# Homo sapiens C9 (Complement component C9) (entries 1 to 161 of 322)

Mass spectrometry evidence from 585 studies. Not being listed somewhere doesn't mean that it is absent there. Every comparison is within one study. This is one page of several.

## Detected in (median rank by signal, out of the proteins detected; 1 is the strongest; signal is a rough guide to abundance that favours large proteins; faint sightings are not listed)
aortic valve: rank 15 of 3800 (1 study)
intervertebral disc (Homo sapiens with Mycobacterium tuberculosis): rank 43 of 1400 (1 study)
thoracic aorta: rank 110 of 6800 (1 study)
bile: rank 65 of 2000 (2 studies, 64 to 66)
liver perfusate: rank 19 of 170 (1 study)
surgical drain fluid: rank 63 of 1700 (1 study)
dentin: rank 19 of 120 (1 study)
carotid atherosclerotic plaque: rank 98 of 3000 (2 studies, 23 to 170)
drain fluid: rank 69 of 1500 (1 study)
kidney perfusate: rank 33 of 310 (1 study)
mural thrombus: rank 83 of 1700 (1 study)
femoral artery: rank 130 of 3600 (1 study)
follicular fluid: rank 52 of 590 (2 studies, 38 to 67)
articular cartilage: rank 130 of 3800 (2 studies, 120 to 140)
intracranial artery: rank 45 of 420 (1 study)
intervertebral disc: rank 82 of 1400 (1 study)
arterial media: rank 58 of 670 (1 study)
sonicate fluid: rank 100 of 1900 (2 studies, 60 to 140)
amniotic fluid: rank 96 of 1700 (2 studies, 87 to 100)
exhaled breath condensate (Homo sapiens with Mycobacterium tuberculosis): rank 41 of 240 (1 study)
liver metastasis: rank 220 of 7000 (1 study)
vitreous humor: rank 66 of 600 (4 studies, 52 to 160)
exhaled breath condensate: rank 45 of 270 (1 study)
olfactory mucosa: rank 160 of 3300 (1 study)
pleura: rank 210 of 5500 (1 study)
bronchoalveolar lavage fluid (Homo sapiens with Severe acute respiratory syndrome coronavirus 2): rank 79 of 720 (1 study)
aqueous humor: rank 86 of 700 (7 studies, 74 to 150)
metastatic pancreatic ductal adenocarcinoma tumor: rank 280 of 7000 (1 study)
bronchoalveolar lavage fluid: rank 140 of 1800 (5 studies, 100 to 290)
synovial fluid: rank 59 of 310 (3 studies, 52 to 70)
blood plasma (Homo sapiens with Severe acute respiratory syndrome coronavirus 2): rank 59 of 290 (1 study)
mitral valve: rank 150 of 1900 (2 studies, 120 to 190)
gingival crevicular fluid (Homo sapiens with microbial community): rank 180 of 2500 (1 study)
temporal artery: rank 240 of 4200 (1 study)
synovial membrane: rank 300 of 7000 (1 study)
infrarenal aorta: rank 180 of 2300 (1 study)
wound fluid: rank 100 of 750 (1 study)
seroma fluid: rank 56 of 210 (1 study)
blood serum: rank 70 of 310 (37 studies, middle half 57 to 87)
blood plasma: rank 72 of 320 (78 studies, middle half 56 to 86)
craniopharyngioma: rank 250 of 3600 (1 study)
cerebrospinal fluid: rank 110 of 650 (33 studies, middle half 86 to 130)
feces (microbial community with Homo sapiens): rank 170 of 1600 (1 study)
blood: rank 130 of 950 (3 studies, 66 to 1100)
pancreatic tumor stroma: rank 190 of 1900 (1 study)
glomerulus: rank 180 of 1600 (6 studies, 23 to 410)
occipital artery: rank 320 of 4200 (1 study)
trigeminal ganglion: rank 240 of 2300 (1 study)
glomeruli: rank 110 of 430 (3 studies, 54 to 210)
kidney tubulointerstitium: rank 440 of 6800 (1 study)
carotid artery: rank 190 of 1200 (2 studies, 33 to 340)
abdominal aorta: rank 140 of 600 (1 study)
skull: rank 370 of 4200 (2 studies, 220 to 520)
coronary artery: rank 170 of 880 (1 study)
ovarian carcinoma: rank 380 of 4400 (1 study)
cerebrospinal fluid (Homo sapiens with Streptococcus pneumoniae): rank 77 of 160 (1 study)
articular cartilage superficial zone: rank 68 of 120 (1 study)
pancreatic tumor: rank 450 of 5100 (4 studies, 390 to 470)
seminal vesicle: rank 270 of 1800 (1 study)
myocardium: rank 340 of 2800 (1 study)
lymph node perfusate: rank 250 of 1500 (1 study)
kidney stone: rank 130 of 400 (1 study)
ovarian tumor: rank 580 of 7300 (3 studies, 310 to 790)
fibroblastic foci: rank 300 of 2000 (2 studies, 260 to 350)
pancreatic stroma: rank 310 of 2000 (1 study)
sural nerve: rank 210 of 920 (1 study)
tooth dentine: rank 77 of 120 (1 study)
meninges: rank 380 of 2800 (2 studies, 57 to 710)
dermis: rank 350 of 2300 (3 studies, 180 to 620)
kidney: rank 400 of 3000 (9 studies, middle half 290 to 730)
skin dermal-epidermal junction: rank 230 of 920 (1 study)
decidua: rank 330 of 1900 (1 study)
head and neck squamous cell carcinoma tumor: rank 740 of 9200 (1 study)
uterosacral ligament: rank 230 of 870 (1 study)
anterior lens capsule: rank 600 of 5500 (1 study)
kidney tubules: rank 590 of 5000 (1 study)
lung: rank 480 of 3200 (10 studies, middle half 380 to 590)
skin: rank 460 of 2900 (13 studies, middle half 320 to 650)
left atrium: rank 620 of 5300 (1 study)
urinary bladder: rank 480 of 3100 (2 studies, 420 to 540)
vertebral bone: rank 160 of 360 (1 study)
spleen: rank 500 of 3200 (1 study)
nasal secretions: rank 330 of 1400 (1 study)
naive T cells: rank 650 of 5400 (1 study)
anus: rank 460 of 2600 (1 study)
uterine fluid: rank 440 of 2400 (1 study)
thrombus: rank 380 of 1800 (2 studies, 320 to 440)
mammary gland: rank 280 of 950 (1 study)
mature scar: rank 350 of 1400 (1 study)
breast: rank 440 of 2300 (6 studies, 200 to 580)
right atrial appendage: rank 590 of 3900 (1 study)
intestine: rank 440 of 2200 (1 study)
thyroid: rank 420 of 1900 (3 studies, 400 to 970)
thyroid gland: rank 620 of 4000 (3 studies, 540 to 780)
right atrium: rank 720 of 5200 (2 studies, 660 to 780)
breast milk: rank 230 of 460 (1 study)
bile duct: rank 550 of 2800 (2 studies, 450 to 650)
melanoma: rank 840 of 6100 (2 studies, 770 to 920)
oral squamous cell carcinoma: rank 730 of 4600 (1 study)
kidney cortex: rank 740 of 4600 (2 studies, 490 to 990)
dermal interstitial fluid: rank 390 of 1300 (1 study)
appendix: rank 520 of 2000 (1 study)
muscle-tendon tissue: rank 640 of 3000 (1 study)
lung tumor: rank 810 of 4700 (5 studies, 630 to 1100)
liver spheroids: rank 910 of 5900 (1 study)
paraganglioma: rank 710 of 3500 (1 study)
visceral adipose tissue: rank 580 of 2300 (3 studies, 220 to 870)
gingival crevicular fluid: rank 380 of 880 (1 study)
testis: rank 560 of 2000 (1 study)
ovary: rank 760 of 3600 (2 studies, 170 to 1300)
gastric tumor stroma: rank 500 of 1500 (1 study)
tear fluid: rank 670 of 2700 (6 studies, 300 to 870)
dental pulp: rank 380 of 870 (1 study)
left ventricle: rank 920 of 5000 (5 studies, 730 to 2800)
urine: rank 430 of 1100 (11 studies, middle half 330 to 600)
nasal mucosa: rank 830 of 4000 (1 study)
exocrine pancreas parenchyma: rank 660 of 2500 (1 study)
metastatic tumor: rank 620 of 2100 (1 study)
left ventricle myocardium: rank 710 of 2700 (2 studies, 580 to 840)
heart: rank 660 of 2400 (6 studies, 57 to 1700)
colon submucosa/wall: rank 740 of 3000 (1 study)
lung adenocarcinoma: rank 950 of 4800 (2 studies, 430 to 1500)
tubulointerstitium: rank 500 of 1300 (1 study)
vertebra: rank 1100 of 5700 (1 study)
right ventricle myocardium: rank 740 of 2600 (1 study)
subcutaneous adipose tissue: rank 810 of 3100 (4 studies, 270 to 2700)
alveoli: rank 550 of 1400 (1 study)
cerebral thrombus: rank 340 of 530 (1 study)
saliva: rank 430 of 820 (2 studies, 300 to 550)
lung alveoli: rank 610 of 1700 (1 study)
tumor interstitial fluid: rank 710 of 2200 (1 study)
pancreatic neuroendocrine neoplasm: rank 1300 of 7000 (1 study)
colon mucosa: rank 940 of 3700 (4 studies, 850 to 1100)
saliva (microbial community with Homo sapiens): rank 570 of 1400 (1 study)
placenta: rank 700 of 2000 (2 studies, 580 to 830)
pancreatic tumor epithelium: rank 910 of 3200 (1 study)
adrenal gland: rank 1300 of 6300 (3 studies, 820 to 1400)
colon: rank 1100 of 4300 (8 studies, middle half 690 to 1400)
prostate: rank 820 of 2500 (3 studies, 700 to 3000)
colorectal tumor: rank 1000 of 4000 (5 studies, 870 to 1400)
tumor: rank 1300 of 6200 (1 study)
epithelium overlying fibroblastic foci: rank 870 of 2500 (1 study)
vertebral bone marrow: rank 480 of 760 (1 study)
liver: rank 1200 of 4700 (19 studies, middle half 860 to 1400)
hepatocyte spheroids: rank 1000 of 3400 (2 studies, 970 to 1100)
heart left ventricle: rank 1000 of 3100 (5 studies, 700 to 1400)
breast tumor: rank 1000 of 3100 (8 studies, middle half 730 to 1500)
ocular surface: rank 750 of 1600 (1 study)
adrenal medulla: rank 940 of 2400 (1 study)
glioblastoma: rank 850 of 2000 (4 studies, 520 to 1000)
interventricular septum: rank 1400 of 5400 (1 study)
gastric tumor tissue immune cells: rank 780 of 1600 (1 study)
sputum: rank 600 of 960 (3 studies, 73 to 750)
pelvis: rank 1400 of 5400 (1 study)
infected red blood cells (Plasmodium falciparum with Homo sapiens): rank 860 of 1900 (1 study)
ileum: rank 1200 of 3500 (1 study)
chorionic villi: rank 820 of 1500 (1 study)
skull bone marrow: rank 1400 of 4300 (1 study)
semen: rank 800 of 1300 (2 studies, 460 to 1100)
lymph node: rank 1000 of 2000 (1 study)
melanoma tumor: rank 1200 of 2700 (1 study)